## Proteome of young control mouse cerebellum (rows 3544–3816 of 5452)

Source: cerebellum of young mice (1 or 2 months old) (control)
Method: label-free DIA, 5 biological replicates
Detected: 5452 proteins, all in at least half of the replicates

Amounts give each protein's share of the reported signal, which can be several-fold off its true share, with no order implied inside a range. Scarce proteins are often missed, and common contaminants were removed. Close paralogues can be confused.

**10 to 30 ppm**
Abca7 (ATP-binding cassette sub-family A member 7); Abcg1 (ATP-binding cassette sub-family G member 1); Abhd4 ((Lyso)-N-acylphosphatidylethanolamine lipase); Acad10 (Acyl-CoA dehydrogenase family member 10); Acad11 (Acyl-CoA dehydrogenase family member 11); Ache (Acetylcholinesterase); Acot8 (Acyl-coenzyme A thioesterase 8); Acox3 (Peroxisomal acyl-coenzyme A oxidase 3); Actr10 (Actin-related protein 10); Adck1 (AarF domain-containing protein kinase 1); Adgrb1 (Adhesion G protein-coupled receptor B1); Afg3l1 (Mitochondrial inner membrane m-AAA protease component AFG3L1); Ago3 (Protein argonaute-3); Akap8l (A-kinase anchor protein 8-like).
Akt3 (RAC-gamma serine/threonine-protein kinase); Aldh1l2 (Mitochondrial 10-formyltetrahydrofolate dehydrogenase); Alg14 (UDP-N-acetylglucosamine transferase subunit ALG14); Alkbh5 (RNA demethylase ALKBH5); Amot (Angiomotin); Ankrd17 (Ankyrin repeat domain-containing protein 17); Ap1s1 (AP-1 complex subunit sigma-1A); Apbb1 (Amyloid beta precursor protein binding family B member 1); Aplp1 (Amyloid beta precursor like protein 1); Arhgap12 (Rho GTPase-activating protein 12); Arhgap20 (Rho GTPase-activating protein 20); Arhgap23 (Rho GTPase-activating protein 23); Arhgap35 (Rho GTPase-activating protein 35); Arid1b (AT-rich interactive domain-containing protein 1B).
Arid2 (AT-rich interactive domain-containing protein 2); Armc8 (Armadillo repeat-containing protein 8); As3mt (Arsenite methyltransferase); Ass1 (Argininosuccinate synthase); Atpaf1 (ATP synthase mitochondrial F1 complex assembly factor 1); Bcap29 (B-cell receptor-associated protein 29); Bcas2 (Pre-mRNA-splicing factor SPF27); Bcas3 (BCAS3 microtubule associated cell migration factor); Bend6 (BEN domain-containing protein 6); Bltp3b (Bridge-like lipid transfer protein family member 3B); Bnip1 (Vesicle transport protein SEC20); Bnip3 (BCL2/adenovirus E1B 19 kDa protein-interacting protein 3); Bod1l (Biorientation of chromosomes in cell division protein 1-like 1); Bri3bp (BRI3-binding protein).
Bysl (Bystin); C9orf72 (Guanine nucleotide exchange factor C9orf72 homolog); Calcoco1 (Calcium-binding and coiled-coil domain-containing protein 1); Carhsp1 (Calcium-regulated heat stable protein 1); Carmil1 (F-actin-uncapping protein LRRC16A); Cc2d1b (Coiled-coil and C2 domain-containing protein 1B); Ccdc120 (Coiled-coil domain-containing protein 120); Ccdc127 (Coiled-coil domain-containing protein 127); Ccdc136 (Coiled-coil domain-containing protein 136); Cdc16 (Cell division cycle protein 16 homolog); Cdk9 (Cyclin-dependent kinase 9); Cep120 (Centrosomal protein of 120 kDa); Ciao1 (Probable cytosolic iron-sulfur protein assembly protein CIAO1); Ciao2b (Cytosolic iron-sulfur assembly component 2B).
Clcn6 (H(+)/Cl(-) exchange transporter 6); Cmc2 (COX assembly mitochondrial protein 2 homolog); Cnot11 (CCR4-NOT transcription complex subunit 11); Cntnap4 (Contactin-associated protein-like 4); Cog3 (Conserved oligomeric Golgi complex subunit 3); Col15a1 (Collagen alpha-1(XV) chain); Col1a1 (Collagen alpha-1(I) chain); Col4a2 (Collagen alpha-2(IV) chain); Cpd (Carboxypeptidase D); Cpsf2 (Cleavage and polyadenylation specificity factor subunit 2); Creg1 (Protein CREG1); Crocc (Rootletin); Ctdp1 (RNA polymerase II subunit A C-terminal domain phosphatase); Ctdspl2 (CTD small phosphatase-like protein 2).
Ctps1 (CTP synthase 1); Cttnbp2nl (CTTNBP2 N-terminal-like protein); Cyp2d11 (Cytochrome P450 2D11); Cyria (CYFIP-related Rac1 interactor A); Daam2 (Disheveled-associated activator of morphogenesis 2); Dbr1 (Lariat debranching enzyme); Ddhd1 (Phospholipase DDHD1); Dguok (Deoxyguanosine kinase, mitochondrial); Dmxl1 (DmX-like protein 1); Dnmt1 (DNA (cytosine-5)-methyltransferase 1); Dnttip2 (Deoxynucleotidyltransferase terminal-interacting protein 2); Dusp23 (Dual specificity protein phosphatase 23); Eif1ax (Eukaryotic translation initiation factor 1A, X-chromosomal); Eif2a (Eukaryotic translation initiation factor 2A).
Eif2b1 (Translation initiation factor eIF2B subunit alpha); Eif2b4 (Translation initiation factor eIF2B subunit delta); Elp2 (Elongator complex protein 2); Emc10 (ER membrane protein complex subunit 10); Eml4 (Echinoderm microtubule-associated protein-like 4); Ephb1 (Ephrin type-B receptor 1); Erap1 (Endoplasmic reticulum aminopeptidase 1); Ergic2 (Endoplasmic reticulum-Golgi intermediate compartment protein 2); Erh (Enhancer of rudimentary homolog); Esyt2 (Extended synaptotagmin-2); Evl (Ena/VASP-like protein); Exosc4 (Exosome complex component RRP41); Faah (Fatty-acid amide hydrolase 1); Fam117b (Protein FAM117B).
Fam241b (Protein FAM241B); Fbxo30 (F-box only protein 30); Fbxo41 (F-box only protein 41); Fdx2 (Ferredoxin-2, mitochondrial); Fgfr3 (Fibroblast growth factor receptor 3); Fhit (Bis(5'-adenosyl)-triphosphatase); Fhl1 (Four and a half LIM domains protein 1); Flywch2 (FLYWCH family member 2); Folh1 (Glutamate carboxypeptidase 2); Fuom (Fucose mutarotase); Gabrb3 (Gamma-aminobutyric acid receptor subunit beta-3); Galnt2 (Polypeptide N-acetylgalactosaminyltransferase 2); Gan (Gigaxonin); Gap43 (Neuromodulin).
Gatc (Glutamyl-tRNA(Gln) amidotransferase subunit C, mitochondrial); Gcc2 (GRIP and coiled-coil domain-containing protein 2); Ggact (Gamma-glutamylaminecyclotransferase); Gne (Bifunctional UDP-N-acetylglucosamine 2-epimerase/N-acetylmannosamine kinase); Gng10 (Guanine nucleotide-binding protein G(I)/G(S)/G(O) subunit gamma-10); Gnl3l (Guanine nucleotide-binding protein-like 3-like protein); Golga5 (Golgin subfamily A member 5); Grm3 (Metabotropic glutamate receptor 3); Gstt1 (Glutathione S-transferase theta-1); Hbs1l (HBS1-like protein); Hdac6 (Protein deacetylase HDAC6); Hdhd3 (Haloacid dehalogenase-like hydrolase domain-containing protein 3); Hpf1 (Histone PARylation factor 1); Hspa13 (Heat shock 70 kDa protein 13).
Htra1 (Serine protease HTRA1); Idi1 (Isopentenyl-diphosphate Delta-isomerase 1); Ifitm3 (Interferon-induced transmembrane protein 3); Ints11 (Integrator complex subunit 11); Iqsec3 (IQ motif and SEC7 domain-containing protein 3); Irf2bp2 (Interferon regulatory factor 2-binding protein 2); Isoc1 (Isochorismatase domain-containing protein 1); Itgb5 (Integrin beta-5); Kcmf1 (E3 ubiquitin-protein ligase KCMF1); Kiaa0319l (Dyslexia-associated protein KIAA0319-like protein); Larp4 (La-related protein 4); Larp6 (La-related protein 6); Limch1 (LIM and calponin homology domains-containing protein 1); Lin7b (Protein lin-7 homolog B).
Lmtk3 (Serine/threonine-protein kinase LMTK3); Lpar1 (Lysophosphatidic acid receptor 1); Lpp (Lipoma-preferred partner homolog); Lyar (Cell growth-regulating nucleolar protein); Lysmd2 (LysM and putative peptidoglycan-binding domain-containing protein 2); Mad1l1 (Mitotic spindle assembly checkpoint protein MAD1); Map2k6 (Dual specificity mitogen-activated protein kinase kinase 6); Map4k4 (Mitogen-activated protein kinase kinase kinase kinase 4); Med17 (Mediator of RNA polymerase II transcription subunit 17); Mepce (7SK snRNA methylphosphate capping enzyme); Mettl16 (RNA N(6)-adenosine-methyltransferase METTL16); Mfap1a/Mfap1b (Microfibrillar-associated protein 1A); Mid1ip1 (Mid1-interacting protein 1); Mmab (Corrinoid adenosyltransferase MMAB).
Mrpl14 (Large ribosomal subunit protein uL14m); Mrpl23 (Large ribosomal subunit protein uL23m); Mrpl24 (Large ribosomal subunit protein uL24m); Mrpl45 (Large ribosomal subunit protein mL45); Mrps9 (Small ribosomal subunit protein uS9m); Mta3 (Metastasis-associated protein MTA3); Mtmr12 (Myotubularin-related protein 12); Naca (Nascent polypeptide-associated complex subunit alpha, muscle-specific form); Nacad (NAC-alpha domain-containing protein 1); Ndc1 (Nucleoporin NDC1); Neto2 (Neuropilin and tolloid-like protein 2); Nid2 (Nidogen-2); Nipsnap3b (Protein NipSnap homolog 3B); Npepl1 (Probable aminopeptidase NPEPL1).
Nsmce3 (Non-structural maintenance of chromosomes element 3 homolog); Nup85 (Nuclear pore complex protein Nup85); Odr4 (Protein odr-4 homolog); Osbp2 (Oxysterol-binding protein 2); Patl1 (Protein PAT1 homolog 1); Pcbp4 (Poly(rC)-binding protein 4); Pcdhb18 (Protocadherin beta-18); Pcm1 (Pericentriolar material 1 protein); Pde2a (cGMP-dependent 3',5'-cyclic phosphodiesterase); Pgghg (Protein-glucosylgalactosylhydroxylysine glucosidase); Pgpep1 (Pyroglutamyl-peptidase 1); Phactr4 (Phosphatase and actin regulator 4); Phka1 (Phosphorylase b kinase regulatory subunit alpha, skeletal muscle isoform); Phldb1 (Pleckstrin homology-like domain family B member 1).
Pik3ca (Phosphatidylinositol 4,5-bisphosphate 3-kinase catalytic subunit alpha isoform); Pik3r1 (Phosphatidylinositol 3-kinase regulatory subunit alpha); Plcd4 (1-phosphatidylinositol 4,5-bisphosphate phosphodiesterase delta-4); Plekha6 (Pleckstrin homology domain-containing family A member 6); Pmm1 (Phosphomannomutase 1); Pnpla6 (Patatin-like phospholipase domain-containing protein 6); Polr2e (DNA-directed RNA polymerases I, II, and III subunit RPABC1); Ppp1r11 (E3 ubiquitin-protein ligase PPP1R11); Ppp6r3 (Serine/threonine-protein phosphatase 6 regulatory subunit 3); Ppt1 (Palmitoyl-protein thioesterase 1); Prnp (Major prion protein); Prorsd1 (Prolyl-tRNA synthetase associated domain-containing protein 1); Ptrh2 (Peptidyl-tRNA hydrolase 2, mitochondrial); Pwwp3a (PWWP domain-containing DNA repair factor 3A).
Q9D7E4 (UPF0449 protein C19orf25 homolog); Rab27b (Ras-related protein Rab-27B); Rab30 (Ras-related protein Rab-30); Rab3b (Ras-related protein Rab-3B); Rabep2 (Rab GTPase-binding effector protein 2); Rabl2 (Rab-like protein 2A); Ralgapb (Ral GTPase-activating protein subunit beta); Rars2 (Probable arginine--tRNA ligase, mitochondrial); Rbfox3 (RNA binding protein fox-1 homolog 3); Rftn2 (Raftlin-2); Rgs10 (Regulator of G-protein signaling 10); Rps6kb1 (Ribosomal protein S6 kinase beta-1); Rtf1 (RNA polymerase-associated protein RTF1 homolog); Rusf1 (RUS family member 1).
Saal1 (Protein SAAL1); Samd14 (Sterile alpha motif domain-containing protein 14); Sbf2 (Myotubularin-related protein 13); Scamp2 (Secretory carrier-associated membrane protein 2); Scg5 (Neuroendocrine protein 7B2); Sdf2 (Stromal cell-derived factor 2); Sel1l (Protein sel-1 homolog 1); Senp7 (Sentrin-specific protease 7); Setd1a (Histone-lysine N-methyltransferase SETD1A); Sf1 (Splicing factor 1); Shisa8 (Protein shisa-8); Sin3b (Paired amphipathic helix protein Sin3b); Slc20a1 (Sodium-dependent phosphate transporter 1); Slc25a10 (Mitochondrial dicarboxylate carrier).
Slx9 (Ribosome biogenesis protein SLX9 homolog); Spast (Spastin); Srgap1 (SLIT-ROBO Rho GTPase-activating protein 1); Strada (STE20-related kinase adapter protein alpha); Sugp1 (SURP and G-patch domain-containing protein 1); Surf6 (Surfeit locus protein 6); Taf6 (Transcription initiation factor TFIID subunit 6); Taf7 (Transcription initiation factor TFIID subunit 7); Tango2 (Transport and Golgi organization 2 homolog); Tbc1d5 (TBC1 domain family member 5); Tcf25 (Ribosome quality control complex subunit TCF25); Tdrd3 (Tudor domain-containing protein 3); Tgm2 (Protein-glutamine gamma-glutamyltransferase 2); Thoc7 (THO complex subunit 7 homolog).
Tmcc2 (Transmembrane and coiled-coil domains protein 2); Tmod1 (Tropomodulin-1); Tmub1 (Transmembrane and ubiquitin-like domain-containing protein 1); Trafd1 (TRAF-type zinc finger domain-containing protein 1); Trappc11 (Trafficking protein particle complex subunit 11); Triap1 (TP53-regulated inhibitor of apoptosis 1); Trim46 (Tripartite motif-containing protein 46); Trp53i11 (Tumor protein p53-inducible protein 11); Trpv2 (Transient receptor potential cation channel subfamily V member 2); Trrap (Transformation/transcription domain-associated protein); Tsc2 (Tuberin); Ttc38 (Tetratricopeptide repeat protein 38); Ttyh3 (Protein tweety homolog 3); Tub (Tubby protein).
Tubgcp2 (Gamma-tubulin complex component 2); Ube2g2 (Ubiquitin-conjugating enzyme E2 G2); Ubl7 (Ubiquitin-like protein 7); Ubr2 (E3 ubiquitin-protein ligase UBR2); Ugt8 (2-hydroxyacylsphingosine 1-beta-galactosyltransferase); Usp3 (Ubiquitin carboxyl-terminal hydrolase 3); Vars2 (Valine--tRNA ligase, mitochondrial); Vps25 (Vacuolar protein-sorting-associated protein 25); Vps41 (Vacuolar protein sorting-associated protein 41 homolog); Vrk3 (Serine/threonine-protein kinase VRK3); Washc2 (WASH complex subunit 2); Washc4 (WASH complex subunit 4); Wbp2 (WW domain-binding protein 2); Wdr11 (WD repeat-containing protein 11).
Wfs1 (Wolframin); Xab2 (Pre-mRNA-splicing factor SYF1); Ykt6 (Synaptobrevin homolog YKT6); Zc3h14 (Zinc finger CCCH domain-containing protein 14); Zmym4 (Zinc finger MYM-type protein 4); Zmynd11 (Zinc finger MYND domain-containing protein 11); Zyx (Zyxin).